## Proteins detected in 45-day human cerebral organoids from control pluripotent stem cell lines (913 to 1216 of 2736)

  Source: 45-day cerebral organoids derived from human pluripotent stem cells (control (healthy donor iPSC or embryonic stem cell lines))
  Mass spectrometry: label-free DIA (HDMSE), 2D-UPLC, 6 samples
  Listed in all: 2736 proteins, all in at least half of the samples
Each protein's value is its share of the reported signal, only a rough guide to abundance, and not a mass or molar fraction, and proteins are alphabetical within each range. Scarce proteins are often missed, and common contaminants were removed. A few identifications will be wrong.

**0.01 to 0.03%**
  AASDHPPT (L-aminoadipate-semialdehyde dehydrogenase-phosphopantetheinyl transferase)
  ACSL4 (Long-chain-fatty-acid--CoA ligase 4)
  ADH5 (Alcohol dehydrogenase class-3)
  AFG3L2 (Mitochondrial inner membrane m-AAA protease component AFG3L2)
  AIP (AH receptor-interacting protein)
  AKR7A2 (Aflatoxin B1 aldehyde reductase member 2)
  ALDH18A1 (Delta-1-pyrroline-5-carboxylate synthase)
  ALDH1A1 (Aldehyde dehydrogenase 1A1)
  ALDH1B1 (Aldehyde dehydrogenase X, mitochondrial)
  ALDH9A1 (4-trimethylaminobutyraldehyde dehydrogenase)
  ANK2 (Ankyrin-2)
  AP2A1 (AP-2 complex subunit alpha-1)
  APEH (Acylamino-acid-releasing enzyme)
  APP (Amyloid-beta precursor protein)
  ARF1/ARF3 (ADP-ribosylation factor 1)
  ARL8B (ADP-ribosylation factor-like protein 8B)
  ARPC5 (Actin-related protein 2/3 complex subunit 5)
  ARSA (Arylsulfatase A)
  ARSB (Arylsulfatase B)
  ASPM (Abnormal spindle-like microcephaly-associated protein)
  ATAD3A (ATPase family AAA domain-containing protein 3A)
  ATAT1 (Alpha-tubulin N-acetyltransferase 1)
  ATP1A1 (Sodium/potassium-transporting ATPase subunit alpha-1)
  ATP1A3 (Sodium/potassium-transporting ATPase subunit alpha-3)
  ATP5MK (ATP synthase F(0) complex subunit k, mitochondrial)
  ATP6V1H (V-type proton ATPase subunit H)
  BAZ2B (Bromodomain adjacent to zinc finger domain protein 2B)
  BCL2L1 (Bcl-2-like protein 1)
  BLK (Tyrosine-protein kinase Blk)
  BLTP3A (Bridge-like lipid transfer protein family member 3A)
  BLVRB (Flavin reductase (NADPH))
  BPHL (Serine hydrolase BPHL)
  BRD4 (Bromodomain-containing protein 4)
  BTF3L4 (Transcription factor BTF3 homolog 4)
  BUB3 (Mitotic checkpoint protein BUB3)
  CAMK2A (Calcium/calmodulin-dependent protein kinase type II subunit alpha)
  CAPZB (F-actin-capping protein subunit beta)
  CASK (Peripheral plasma membrane protein CASK)
  CBX1 (Chromobox protein homolog 1)
  CCDC6 (Coiled-coil domain-containing protein 6)
  CD81 (CD81 antigen)
  CDC37 (Hsp90 co-chaperone Cdc37)
  CDK5RAP3 (CDK5 regulatory subunit-associated protein 3)
  CENPF (Centromere protein F)
  CEP170/CEP170P1 (Centrosomal protein of 170 kDa)
  CEP290 (Centrosomal protein of 290 kDa)
  CHLSN (Protein cholesin)
  CHMP4B (Charged multivesicular body protein 4b)
  CIT (Citron Rho-interacting kinase)
  CLIP2 (CAP-Gly domain-containing linker protein 2)
  CLTC (Clathrin heavy chain 1)
  CMPK1 (UMP-CMP kinase)
  COL6A1 (Collagen alpha-1(VI) chain)
  COL6A3 (Collagen alpha-3(VI) chain)
  COPS2 (COP9 signalosome complex subunit 2)
  COPS6 (COP9 signalosome complex subunit 6)
  COX4I1 (Cytochrome c oxidase subunit 4 isoform 1, mitochondrial)
  CPOX (Oxygen-dependent coproporphyrinogen-III oxidase, mitochondrial)
  CSE1L (Exportin-2)
  CTNNB1 (Catenin beta-1)
  CZIB (CXXC motif containing zinc binding protein)
  DAZAP1 (DAZ-associated protein 1)
  DCLK1 (Serine/threonine-protein kinase DCLK1)
  DCTN4 (Dynactin subunit 4)
  DCTN5 (Dynactin subunit 5)
  DCX (Neuronal migration protein doublecortin)
  DDB1 (DNA damage-binding protein 1)
  DDX23 (Probable ATP-dependent RNA helicase DDX23)
  DDX39A (ATP-dependent RNA helicase DDX39A)
  DDX42 (ATP-dependent RNA helicase DDX42)
  DDX50 (ATP-dependent RNA helicase DDX50)
  DLGAP5 (Disks large-associated protein 5)
  DNAH1 (Dynein axonemal heavy chain 1)
  DNAH14 (Dynein axonemal heavy chain 14)
  DNAJB1 (DnaJ homolog subfamily B member 1)
  DNAJC13 (DnaJ homolog subfamily C member 13)
  DNAJC7 (DnaJ homolog subfamily C member 7)
  DNPH1 (5-hydroxymethyl-dUMP N-hydrolase)
  DPF2 (Zinc finger protein ubi-d4)
  DUT (Deoxyuridine 5'-triphosphate nucleotidohydrolase, mitochondrial)
  DYNLL2 (Dynein light chain 2, cytoplasmic)
  ECI2 (Enoyl-CoA delta isomerase 2)
  EFHD2 (EF-hand domain-containing protein D2)
  EFNB3 (Ephrin-B3)
  EHD1 (EH domain-containing protein 1)
  EIF1AY/EIF1AX (Eukaryotic translation initiation factor 1A, Y-chromosomal)
  EIF2AK2 (Interferon-induced, double-stranded RNA-activated protein kinase)
  EIF3D (Eukaryotic translation initiation factor 3 subunit D)
  EIF3K (Eukaryotic translation initiation factor 3 subunit K)
  ELAVL3 (ELAV-like protein 3)
  ERC2 (ERC protein 2)
  ERLIN2 (Erlin-2)
  ERP29 (Endoplasmic reticulum resident protein 29)
  FABP5/FABP5P3 (Fatty acid-binding protein 5)
  FAHD1 (Oxaloacetate tautomerase FAHD1, mitochondrial)
  FAM184A (Protein FAM184A)
  FDPS (Farnesyl pyrophosphate synthase)
  FDXR (NADPH:adrenodoxin oxidoreductase, mitochondrial)
  FIGNL1 (Fidgetin-like protein 1)
  FKBP10 (Peptidyl-prolyl cis-trans isomerase FKBP10)
  FLNB (Filamin-B)
  FXYD6 (FXYD domain-containing ion transport regulator 6)
  GALC (Galactocerebrosidase)
  GATAD2B (Transcriptional repressor p66-beta)
  GATD3 (Glutamine amidotransferase-like class 1 domain-containing protein 3, mitochondrial)
  GFAP (Glial fibrillary acidic protein)
  GGCT (Gamma-glutamylcyclotransferase)
  GLS (Glutaminase kidney isoform, mitochondrial)
  GLUD2 (Glutamate dehydrogenase 2, mitochondrial)
  GMFB (Glia maturation factor beta)
  GMPS (GMP synthase [glutamine-hydrolyzing])
  GNAI1 (Guanine nucleotide-binding protein G(i) subunit alpha-1)
  GNAQ (Guanine nucleotide-binding protein G(q) subunit alpha)
  GNB4 (Guanine nucleotide-binding protein subunit beta-4)
  GOLGA2 (Golgin subfamily A member 2)
  GPC1 (Glypican-1)
  GPHN (Gephyrin)
  GRB2 (Growth factor receptor-bound protein 2)
  GRWD1 (Glutamate-rich WD repeat-containing protein 1)
  GSS (Glutathione synthetase)
  GSTM2 (Glutathione S-transferase Mu 2)
  GSTO1 (Glutathione S-transferase omega-1)
  GTF3C1 (General transcription factor 3C polypeptide 1)
  HDHD2 (Haloacid dehalogenase-like hydrolase domain-containing protein 2)
  HIBADH (3-hydroxyisobutyrate dehydrogenase, mitochondrial)
  HIBCH (3-hydroxyisobutyryl-CoA hydrolase, mitochondrial)
  HMOX2 (Heme oxygenase 2)
  HNRNPCL1/HNRNPCL2/HNRNPCL3/… (Heterogeneous nuclear ribonucleoprotein C-like 1)
  HPRT1 (Hypoxanthine-guanine phosphoribosyltransferase)
  HSD17B4 (Peroxisomal multifunctional enzyme type 2)
  IARS2 (Isoleucine--tRNA ligase, mitochondrial)
  IFITM2/IFITM1/IFITM3 (Interferon-induced transmembrane protein 2)
  IFT122 (Intraflagellar transport protein 122 homolog)
  IGSF9B (Protein turtle homolog B)
  IPO5 (Importin-5)
  ITGA6 (Integrin alpha-6)
  ITGB8 (Integrin beta-8)
  JUP (Junction plakoglobin)
  KARS1 (Lysine--tRNA ligase)
  KLC2 (Kinesin light chain 2)
  KRBA2 (KRAB-A domain-containing protein 2)
  LACTB2 (Endoribonuclease LACTB2)
  LMAN2L (VIP36-like protein)
  LRBA (Lipopolysaccharide-responsive and beige-like anchor protein)
  LRP1 (Prolow-density lipoprotein receptor-related protein 1)
  LRRC40 (Leucine-rich repeat-containing protein 40)
  LRRC4B/LRRC4/LRRC4C (Leucine-rich repeat-containing protein 4B)
  LRRC57 (Leucine-rich repeat-containing protein 57)
  LRRC59 (Leucine-rich repeat-containing protein 59)
  LSM3 (U6 snRNA-associated Sm-like protein LSm3)
  MAN2B1 (Lysosomal alpha-mannosidase)
  MAT2A (S-adenosylmethionine synthase isoform type-2)
  MDK (Midkine)
  MESD (LRP chaperone MESD)
  MMUT (Methylmalonyl-CoA mutase, mitochondrial)
  MOB1B/MOB1A (MOB kinase activator 1B)
  MT-CO2 (Cytochrome c oxidase subunit 2)
  MYH3 (Myosin-3)
  MYO15A (Unconventional myosin-XV)
  MYO1B (Unconventional myosin-Ib)
  NAA25 (N-alpha-acetyltransferase 25, NatB auxiliary subunit)
  NAGK (N-acetyl-D-glucosamine kinase)
  NAGLU (Alpha-N-acetylglucosaminidase)
  NANS (N-acetylneuraminate-9-phosphate synthase)
  NDUFB10 (NADH dehydrogenase [ubiquinone] 1 beta subcomplex subunit 10)
  NDUFB9 (NADH dehydrogenase [ubiquinone] 1 beta subcomplex subunit 9)
  NDUFS2 (NADH dehydrogenase [ubiquinone] iron-sulfur protein 2, mitochondrial)
  NDUFV1 (NADH dehydrogenase [ubiquinone] flavoprotein 1, mitochondrial)
  NFKBIE (NF-kappa-B inhibitor epsilon)
  NHP2 (H/ACA ribonucleoprotein complex subunit 2)
  NPEPPS/NPEPPSL1 (Puromycin-sensitive aminopeptidase)
  NT5C1A (Cytosolic 5'-nucleotidase 1A)
  NUP62 (Nuclear pore glycoprotein p62)
  NUTF2 (Nuclear transport factor 2)
  OXCT1 (Succinyl-CoA:3-ketoacid coenzyme A transferase 1, mitochondrial)
  OXSR1 (Serine/threonine-protein kinase OSR1)
  P4HA2 (Prolyl 4-hydroxylase subunit alpha-2)
  PABPC1L (Polyadenylate-binding protein 1-like)
  PAFAH1B2 (Platelet-activating factor acetylhydrolase IB subunit alpha2)
  PCBP3 (Poly(rC)-binding protein 3)
  PDE4DIP (Myomegalin)
  PDXP (Chronophin)
  PEF1 (Peflin)
  PFDN2 (Prefoldin subunit 2)
  PHF6 (PHD finger protein 6)
  PIP4K2B (Phosphatidylinositol 5-phosphate 4-kinase type-2 beta)
  PITPNB (Phosphatidylinositol transfer protein beta isoform)
  PLEC (Plectin)
  PLOD1 (Procollagen-lysine,2-oxoglutarate 5-dioxygenase 1)
  POLD2 (DNA polymerase delta subunit 2)
  POLR2C (DNA-directed RNA polymerase II subunit RPB3)
  POSTN (Periostin)
  POTEJ (POTE ankyrin domain family member J)
  PPM1A (Protein phosphatase 1A)
  PPT1 (Palmitoyl-protein thioesterase 1)
  PRKDC (DNA-dependent protein kinase catalytic subunit)
  PRKRA (Interferon-inducible double-stranded RNA-dependent protein kinase activator A)
  PRPSAP2 (Phosphoribosyl pyrophosphate synthase-associated protein 2)
  PRXL2A (Peroxiredoxin-like 2A)
  PSAP (Prosaposin)
  PSMB6 (Proteasome subunit beta type-6)
  PSMD12 (26S proteasome non-ATPase regulatory subunit 12)
  PSMD8 (26S proteasome non-ATPase regulatory subunit 8)
  PSME2 (Proteasome activator complex subunit 2)
  PTGES3 (Prostaglandin E synthase 3)
  PTN (Pleiotrophin)
  PTPN1 (Tyrosine-protein phosphatase non-receptor type 1)
  PTPRS (Receptor-type tyrosine-protein phosphatase S)
  PURA (Transcriptional activator protein Pur-alpha)
  QKI (KH domain-containing RNA-binding protein QKI)
  RAB2A (Ras-related protein Rab-2A)
  RAB2B (Ras-related protein Rab-2B)
  RAB31 (Ras-related protein Rab-31)
  RAB5B (Ras-related protein Rab-5B)
  RAB6B (Ras-related protein Rab-6B)
  RAD23B (UV excision repair protein RAD23 homolog B)
  RAD50 (DNA repair protein RAD50)
  RAP2B (Ras-related protein Rap-2b)
  RBM26 (RNA-binding protein 26)
  RBM42 (RNA-binding protein 42)
  RBM4B (RNA-binding protein 4B)
  RCC2 (Protein RCC2)
  RHOA/RHOC (Transforming protein RhoA)
  RIC8A (Chaperone Ric-8A)
  RILPL1 (RILP-like protein 1)
  RMDN3 (Regulator of microtubule dynamics protein 3)
  RMND1 (Required for meiotic nuclear division protein 1 homolog)
  ROCK1 (Rho-associated protein kinase 1)
  RPL10 (Large ribosomal subunit protein uL16)
  RPL24 (Large ribosomal subunit protein eL24)
  RPL31 (Large ribosomal subunit protein eL31)
  RPL32 (Large ribosomal subunit protein eL32)
  RPL34 (Large ribosomal subunit protein eL34)
  RPL35A (Large ribosomal subunit protein eL33)
  RPL36 (Large ribosomal subunit protein eL36)
  RPL5 (Large ribosomal subunit protein uL18)
  RPLP1 (Large ribosomal subunit protein P1)
  RPN2 (Dolichyl-diphosphooligosaccharide--protein glycosyltransferase subunit 2)
  RPS18 (Small ribosomal subunit protein uS13)
  RPS28 (Small ribosomal subunit protein eS28)
  RPS6KC1 (Ribosomal protein S6 kinase delta-1)
  RRS1 (Ribosome biogenesis regulatory protein homolog)
  SAR1B (Small COPII coat GTPase SAR1B)
  SDHB (Succinate dehydrogenase [ubiquinone] iron-sulfur subunit, mitochondrial)
  SEC31A (Protein transport protein Sec31A)
  SERPINB6 (Serpin B6)
  SERPINB9 (Serpin B9)
  SET (Protein SET)
  SLC25A22 (Mitochondrial glutamate carrier 1)
  SLK (STE20-like serine/threonine-protein kinase)
  SMARCC2 (SWI/SNF complex subunit SMARCC2)
  SMS (Spermine synthase)
  SNRPC (U1 small nuclear ribonucleoprotein C)
  SNRPE (Small nuclear ribonucleoprotein E)
  SNW1 (SNW domain-containing protein 1)
  SNX12 (Sorting nexin-12)
  SNX3 (Sorting nexin-3)
  SNX6 (Sorting nexin-6)
  SRC (Proto-oncogene tyrosine-protein kinase Src)
  SREK1 (Splicing regulatory glutamine/lysine-rich protein 1)
  SRP72 (Signal recognition particle subunit SRP72)
  SUGP1 (SURP and G-patch domain-containing protein 1)
  SUGT1 (Protein SGT1 homolog)
  SYNM (Synemin)
  SYT1/SYT2 (Synaptotagmin-1)
  TEP1 (Telomerase protein component 1)
  TET2 (Methylcytosine dioxygenase TET2)
  TFG (Protein TFG)
  TICRR (Treslin)
  TJP1 (Tight junction protein 1)
  TKFC (Triokinase/FMN cyclase)
  TMF1 (TATA element modulatory factor)
  TMPO (Lamina-associated polypeptide 2, isoform alpha)
  TNKS1BP1 (182 kDa tankyrase-1-binding protein)
  TOP2A (DNA topoisomerase 2-alpha)
  TPD52L2 (Tumor protein D54)
  TPM4 (Tropomyosin alpha-4 chain)
  TPPP3 (Tubulin polymerization-promoting protein family member 3)
  TRA2B (Transformer-2 protein homolog beta)
  TRAPPC3 (Trafficking protein particle complex subunit 3)
  TRRAP (Transformation/transcription domain-associated protein)
  TSNAXIP1 (Translin-associated factor X-interacting protein 1)
  TSPYL4 (Testis-specific Y-encoded-like protein 4)
  TTLL12 (Tubulin--tyrosine ligase-like protein 12)
  TUBA1C (Tubulin alpha-1C chain)
  TXNDC5 (Thioredoxin domain-containing protein 5)
  TXNL1 (Thioredoxin-like protein 1)
  UBXN6 (UBX domain-containing protein 6)
  UGGT1 (UDP-glucose:glycoprotein glucosyltransferase 1)
  UNC13B (Protein unc-13 homolog B)
  UQCRFS1 (Cytochrome b-c1 complex subunit Rieske, mitochondrial)
  USP34 (Ubiquitin carboxyl-terminal hydrolase 34)
  USP39 (Ubiquitin carboxyl-terminal hydrolase 39)
  VANGL2 (Vang-like protein 2)
  VAPA (Vesicle-associated membrane protein-associated protein A)
  VARS2 (Valine--tRNA ligase, mitochondrial)
  VCAN (Versican core protein)
  VPS45 (Vacuolar protein sorting-associated protein 45)
  WDR1/UNC119B (WD repeat-containing protein 1)
  WDR82 (WD repeat-containing protein 82)
  XPO1 (Exportin-1)
  YARS1 (Tyrosine--tRNA ligase, cytoplasmic)
  ZFHX3 (Zinc finger homeobox protein 3)
  ZNF649 (Zinc finger protein 649)